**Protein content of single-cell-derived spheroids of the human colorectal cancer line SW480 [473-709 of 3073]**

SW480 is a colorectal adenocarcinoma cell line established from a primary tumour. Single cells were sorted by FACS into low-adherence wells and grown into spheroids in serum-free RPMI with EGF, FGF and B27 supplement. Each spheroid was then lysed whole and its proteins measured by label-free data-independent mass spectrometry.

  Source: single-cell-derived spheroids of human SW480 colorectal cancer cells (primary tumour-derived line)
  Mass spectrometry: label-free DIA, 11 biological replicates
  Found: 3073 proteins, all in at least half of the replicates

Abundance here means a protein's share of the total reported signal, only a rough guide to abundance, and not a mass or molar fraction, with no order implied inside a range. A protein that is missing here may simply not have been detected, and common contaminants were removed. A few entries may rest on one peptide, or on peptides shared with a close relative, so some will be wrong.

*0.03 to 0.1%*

| gene name | description |
| --- | --- |
| ACP1 | Low molecular weight phosphotyrosine protein phosphatase |
| ALDH1A1 | Aldehyde dehydrogenase 1A1 |
| ANXA1 | Annexin A1 |
| ANXA4 | Annexin A4 |
| APEH | Acylamino-acid-releasing enzyme |
| API5 | Apoptosis inhibitor 5 |
| APRT | Adenine phosphoribosyltransferase |
| BTF3 | Transcription factor BTF3 |
| C3 | Complement C3 |
| CAPN1 | Calpain-1 catalytic subunit |
| CBFB | Core-binding factor subunit beta |
| CPPED1 | Serine/threonine-protein phosphatase CPPED1 |
| CSNK2B | Casein kinase II subunit beta |
| CTSB | Cathepsin B |
| CTSZ | Cathepsin Z |
| ECHS1 | Enoyl-CoA hydratase, mitochondrial |
| EIF1 | Eukaryotic translation initiation factor 1 |
| EIF2S3 | Eukaryotic translation initiation factor 2 subunit 3 |
| EIF4A3 | Eukaryotic initiation factor 4A-III |
| FDPS | Farnesyl pyrophosphate synthase |
| G3BP1 | Ras GTPase-activating protein-binding protein 1 |
| GFM1 | Elongation factor G, mitochondrial |
| GSPT1 | Eukaryotic peptide chain release factor GTP-binding subunit ERF3A |
| GUCA1A | Guanylyl cyclase-activating protein 1 |
| HDAC2 | Histone deacetylase 2 |
| HEXB | Beta-hexosaminidase subunit beta |
| HMGA1 | High mobility group protein HMG-I/HMG-Y |
| HNRNPH2 | Heterogeneous nuclear ribonucleoprotein H2 |
| HSPB1 | Heat shock protein beta-1 |
| IDI1 | Isopentenyl-diphosphate Delta-isomerase 1 |
| KARS1 | Lysine--tRNA ligase |
| MCM7 | DNA replication licensing factor MCM7 |
| MRPL12 | Large ribosomal subunit protein bL12m |
| NEDD8 | Ubiquitin-like protein NEDD8 |
| NES | Nestin |
| NHERF1 | Na(+)/H(+) exchange regulatory cofactor NHE-RF1 |
| NSFL1C | NSFL1 cofactor p47 |
| OLA1 | Obg-like ATPase 1 |
| OSBP | Oxysterol-binding protein 1 |
| PDCD6 | Programmed cell death protein 6 |
| PPP1R7 | Protein phosphatase 1 regulatory subunit 7 |
| PSAT1 | Phosphoserine aminotransferase |
| PSMA6 | Proteasome subunit alpha type-6 |
| PSMB6 | Proteasome subunit beta type-6 |
| PSMD11 | 26S proteasome non-ATPase regulatory subunit 11 |
| RANGAP1 | Ran GTPase-activating protein 1 |
| RCC1 | Regulator of chromosome condensation |
| RPA2 | Replication protein A 32 kDa subunit |
| RPL10A | Large ribosomal subunit protein uL1 |
| RPL29 | Large ribosomal subunit protein eL29 |
| RPL35A | Large ribosomal subunit protein eL33 |
| RPN2 | Dolichyl-diphosphooligosaccharide--protein glycosyltransferase subunit 2 |
| SARNP | SAP domain-containing ribonucleoprotein |
| SERPINB1 | Leukocyte elastase inhibitor |
| SLITRK4 | SLIT and NTRK-like protein 4 |
| SND1 | Staphylococcal nuclease domain-containing protein 1 |
| SNX12 | Sorting nexin-12 |
| SPTAN1 | Spectrin alpha chain, non-erythrocytic 1 |
| SRM | Spermidine synthase |
| SRP9 | Signal recognition particle 9 kDa protein |
| TPD52L2 | Tumor protein D54 |
| TPM3 | Tropomyosin alpha-3 chain |
| USP14 | Ubiquitin carboxyl-terminal hydrolase 14 |

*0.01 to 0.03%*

| gene | protein name |
| --- | --- |
| ACLY | ATP-citrate synthase |
| ACTR3 | Actin-related protein 3 |
| AIP | AH receptor-interacting protein |
| ANXA11 | Annexin A11 |
| ANXA3 | Annexin A3 |
| ANXA7 | Annexin A7 |
| AP1G1 | AP-1 complex subunit gamma-1 |
| ARCN1 | Coatomer subunit delta |
| ATP1B1 | Sodium/potassium-transporting ATPase subunit beta-1 |
| ATP1B3 | Sodium/potassium-transporting ATPase subunit beta-3 |
| ATP5F1D | ATP synthase F(1) complex subunit delta, mitochondrial |
| ATP5MF | ATP synthase F(0) complex subunit f, mitochondrial |
| AVEN | Cell death regulator Aven |
| BDH1 | D-beta-hydroxybutyrate dehydrogenase, mitochondrial |
| BHMT | Betaine--homocysteine S-methyltransferase 1 |
| BLMH | Bleomycin hydrolase |
| BUB3 | Mitotic checkpoint protein BUB3 |
| CAPG | Macrophage-capping protein |
| CAPRIN1 | Caprin-1 |
| CBX3 | Chromobox protein homolog 3 |
| CCAR2 | Cell cycle and apoptosis regulator protein 2 |
| CD63 | CD63 antigen |
| CHCHD3 | MICOS complex subunit MIC19 |
| CHDH | Choline dehydrogenase, mitochondrial |
| CLTA | Clathrin light chain A |
| CNN2 | Calponin-2 |
| COPA | Coatomer subunit alpha |
| COPZ1 | Coatomer subunit zeta-1 |
| CORO1B | Coronin-1B |
| COX5A | Cytochrome c oxidase subunit 5A, mitochondrial |
| COX5B | Cytochrome c oxidase subunit 5B, mitochondrial |
| CPNE1 | Copine-1 |
| CPSF6 | Cleavage and polyadenylation specificity factor subunit 6 |
| CTNNA1 | Catenin alpha-1 |
| CTPS1 | CTP synthase 1 |
| DARS1 | Aspartate--tRNA ligase, cytoplasmic |
| DAZAP1 | DAZ-associated protein 1 |
| DCTN2 | Dynactin subunit 2 |
| DDX1 | ATP-dependent RNA helicase DDX1 |
| DDX17 | Probable ATP-dependent RNA helicase DDX17 |
| DDX21 | Nucleolar RNA helicase 2 |
| DDX47 | Probable ATP-dependent RNA helicase DDX47 |
| DDX6 | Probable ATP-dependent RNA helicase DDX6 |
| DECR1 | 2,4-dienoyl-CoA reductase [(3E)-enoyl-CoA-producing], mitochondrial |
| DLD | Dihydrolipoyl dehydrogenase, mitochondrial |
| DPP3 | Dipeptidyl peptidase 3 |
| DYNC1H1 | Cytoplasmic dynein 1 heavy chain 1 |
| ECH1 | Delta(3,5)-Delta(2,4)-dienoyl-CoA isomerase, mitochondrial |
| EFTUD2 | 116 kDa U5 small nuclear ribonucleoprotein component |
| EIF1AY/EIF1AX | Eukaryotic translation initiation factor 1A, Y-chromosomal |
| EIF3A | Eukaryotic translation initiation factor 3 subunit A |
| EIF3C | Eukaryotic translation initiation factor 3 subunit C |
| EIF3G | Eukaryotic translation initiation factor 3 subunit G |
| EIF3J | Eukaryotic translation initiation factor 3 subunit J |
| EIF3M | Eukaryotic translation initiation factor 3 subunit M |
| EIF4B | Eukaryotic translation initiation factor 4B |
| EIF5 | Eukaryotic translation initiation factor 5 |
| ELOB | Elongin-B |
| ELOC | Elongin-C |
| ERP44 | Endoplasmic reticulum resident protein 44 |
| ESD | S-formylglutathione hydrolase |
| FEN1 | Flap endonuclease 1 |
| FUBP3 | Far upstream element-binding protein 3 |
| GATD3 | Glutamine amidotransferase-like class 1 domain-containing protein 3, mitochondrial |
| GCHFR | GTP cyclohydrolase 1 feedback regulatory protein |
| GET3 | ATPase GET3 |
| GLRX3 | Glutaredoxin-3 |
| GOLGA3 | Golgin subfamily A member 3 |
| GOT1 | Aspartate aminotransferase, cytoplasmic |
| GSPT2 | Eukaryotic peptide chain release factor GTP-binding subunit ERF3B |
| HADHB | Trifunctional enzyme subunit beta, mitochondrial |
| HMGN3 | High mobility group nucleosome-binding domain-containing protein 3 |
| HNRNPUL2 | Heterogeneous nuclear ribonucleoprotein U-like protein 2 |
| IGF2BP1 | Insulin-like growth factor 2 mRNA-binding protein 1 |
| ISOC1 | Isochorismatase domain-containing protein 1 |
| JPT1 | Jupiter microtubule associated homolog 1 |
| KHDRBS1 | KH domain-containing, RNA-binding, signal transduction-associated protein 1 |
| KRAS | GTPase KRas |
| LMAN2 | Vesicular integral-membrane protein VIP36 |
| LMNB2 | Lamin-B2 |
| LSM7 | U6 snRNA-associated Sm-like protein LSm7 |
| LTA4H | Leukotriene A-4 hydrolase |
| LUC7L2 | Putative RNA-binding protein Luc7-like 2 |
| MAGOHB | Protein mago nashi homolog 2 |
| MAP2K2 | Dual specificity mitogen-activated protein kinase kinase 2 |
| MAT2A | S-adenosylmethionine synthase isoform type-2 |
| MCM5 | DNA replication licensing factor MCM5 |
| MRPL21 | Large ribosomal subunit protein bL21m |
| NAXE | NAD(P)H-hydrate epimerase |
| NDUFA4 | Cytochrome c oxidase subunit NDUFA4 |
| NIPSNAP2 | Protein NipSnap homolog 2 |
| NIT2 | Omega-amidase NIT2 |
| NOB1 | RNA-binding protein NOB1 |
| NPEPPS | Puromycin-sensitive aminopeptidase |
| NPLOC4 | Nuclear protein localization protein 4 homolog |
| OTUB1 | Ubiquitin thioesterase OTUB1 |
| PAK1 | Serine/threonine-protein kinase PAK 1 |
| PAK2 | Serine/threonine-protein kinase PAK 2 |
| PARP1 | Poly [ADP-ribose] polymerase 1 |
| PBDC1 | Protein PBDC1 |
| PDCD5 | Programmed cell death protein 5 |
| PDE12 | 2',5'-phosphodiesterase 12 |
| PEPD | Xaa-Pro dipeptidase |
| PGLS | 6-phosphogluconolactonase |
| PIP4K2A/PIP4K2B | Phosphatidylinositol 5-phosphate 4-kinase type-2 alpha |
| PLIN3 | Perilipin-3 |
| POLR2C | DNA-directed RNA polymerase II subunit RPB3 |
| PPM1G | Protein phosphatase 1G |
| PPP1CA | Serine/threonine-protein phosphatase PP1-alpha catalytic subunit |
| PPP2R1A | Serine/threonine-protein phosphatase 2A 65 kDa regulatory subunit A alpha isoform |
| PRMT1 | Protein arginine N-methyltransferase 1 |
| PRPSAP1 | Phosphoribosyl pyrophosphate synthase-associated protein 1 |
| PSMA1 | Proteasome subunit alpha type-1 |
| PSMC3 | 26S proteasome regulatory subunit 6A |
| PSMC6 | 26S proteasome regulatory subunit 10B |
| PSMD13 | 26S proteasome non-ATPase regulatory subunit 13 |
| PSMD14 | 26S proteasome non-ATPase regulatory subunit 14 |
| PSMD2 | 26S proteasome non-ATPase regulatory subunit 2 |
| PTRHD1 | Putative peptidyl-tRNA hydrolase PTRHD1 |
| PYGL | Glycogen phosphorylase, liver form |
| RBX1 | E3 ubiquitin-protein ligase RBX1 |
| RDX | Radixin |
| RIC8A | Chaperone Ric-8A |
| RNH1 | Ribonuclease inhibitor |
| RPA3 | Replication protein A 14 kDa subunit |
| RPL10 | Large ribosomal subunit protein uL16 |
| RPL21 | Large ribosomal subunit protein eL21 |
| RPL24 | Large ribosomal subunit protein eL24 |
| RPL34 | Large ribosomal subunit protein eL34 |
| RPRD1B | Regulation of nuclear pre-mRNA domain-containing protein 1B |
| RPS15A | Small ribosomal subunit protein uS8 |
| RPS26 | Small ribosomal subunit protein eS26 |
| RPS5 | Small ribosomal subunit protein uS7 |
| RRM1 | Ribonucleoside-diphosphate reductase large subunit |
| RTRAF | RNA transcription, translation and transport factor protein |
| RUVBL2 | RuvB-like 2 |
| S100A16 | Protein S100-A16 |
| SAR1A | Small COPII coat GTPase SAR1A |
| SEC61B | Protein transport protein Sec61 subunit beta |
| SERPINH1 | Serpin H1 |
| SLIRP | SRA stem-loop-interacting RNA-binding protein, mitochondrial |
| SNRPE | Small nuclear ribonucleoprotein E |
| SNU13 | NHP2-like protein 1 |
| SRP14 | Signal recognition particle 14 kDa protein |
| SRSF10 | Serine/arginine-rich splicing factor 10 |
| STOML2 | Stomatin-like protein 2, mitochondrial |
| SUGT1 | Protein SGT1 homolog |
| SYAP1 | Synapse-associated protein 1 |
| TAX1BP3 | Tax1-binding protein 3 |
| TBC1D9B | TBC1 domain family member 9B |
| TFAM | Transcription factor A, mitochondrial |
| TMEM126A | Transmembrane protein 126A |
| TMPO | Lamina-associated polypeptide 2, isoforms beta/gamma |
| TOMM22 | Mitochondrial import receptor subunit TOM22 homolog |
| TOMM34 | Mitochondrial import receptor subunit TOM34 |
| TPP2 | Tripeptidyl-peptidase 2 |
| TRA2B | Transformer-2 protein homolog beta |
| TRAP1 | Heat shock protein 75 kDa, mitochondrial |
| TSN | Translin |
| U2AF1 | Splicing factor U2AF 35 kDa subunit |
| UBA2 | SUMO-activating enzyme subunit 2 |
| UBE2I | SUMO-conjugating enzyme UBC9 |
| UBE2K | Ubiquitin-conjugating enzyme E2 K |
| UCHL5 | Ubiquitin carboxyl-terminal hydrolase isozyme L5 |
| UCK2 | Uridine-cytidine kinase 2 |
| UFC1 | Ubiquitin-fold modifier-conjugating enzyme 1 |
| UQCRC1 | Cytochrome b-c1 complex subunit 1, mitochondrial |
| UQCRFS1 | Cytochrome b-c1 complex subunit Rieske, mitochondrial |
| VAPA | Vesicle-associated membrane protein-associated protein A |
| VDAC3 | Non-selective voltage-gated ion channel VDAC3 |
| VPS26A | Vacuolar protein sorting-associated protein 26A |
| VTA1 | Vacuolar protein sorting-associated protein VTA1 homolog |
| YBX1 | Y-box-binding protein 1 |
| YWHAH | 14-3-3 protein eta |